# CL 16:0_16:0_16:0_16:0

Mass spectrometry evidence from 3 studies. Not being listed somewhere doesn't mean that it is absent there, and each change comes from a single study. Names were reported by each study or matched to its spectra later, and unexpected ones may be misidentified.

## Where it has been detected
- A549 cells (Homo sapiens)	1 study
- testis (Mus musculus)	1 study
- kidney (Mus musculus)	1 study